Metabolites identified in cultured Ampelomyces mycelium by positive-mode LC-MS/MS

Mycelium of an Ampelomyces fungus, a genus known as a parasite of powdery mildews and studied here as a plant endophyte, was grown in culture and harvested at times from one day to one month. Extracts were analysed by liquid chromatography with tandem mass spectrometry in positive ionization mode, with compounds named by spectral library matching.

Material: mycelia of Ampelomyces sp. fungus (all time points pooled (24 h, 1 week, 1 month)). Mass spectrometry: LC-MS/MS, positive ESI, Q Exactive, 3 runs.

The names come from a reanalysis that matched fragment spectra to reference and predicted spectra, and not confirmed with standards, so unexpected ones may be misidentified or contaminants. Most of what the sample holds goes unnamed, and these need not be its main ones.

Argininosuccinic acid — found in 3 of 3 runs
CDP-choline — found in 3 of 3 runs
Glycerophosphocholine — found in 3 of 3 runs
Guanine — found in 3 of 3 runs
N6-Succinyladenosine — found in 3 of 3 runs
Pantothenic acid — found in 3 of 3 runs
Phosphocholine — found in 3 of 3 runs
Spermidine — found in 3 of 3 runs
Thr-Phe — found in 3 of 3 runs
Uracil — found in 3 of 3 runs
gamma-Glutamylcysteine — found in 2 of 3 runs
IMP — found in 2 of 3 runs
N,N'-Diacetylcadaverine — found in 2 of 3 runs
N1-Acetylspermidine — found in 2 of 3 runs

Matches are mostly central metabolites such as choline derivatives (phosphocholine, CDP-choline, glycerophosphocholine), nucleobases and polyamines including spermidine and acetylated forms.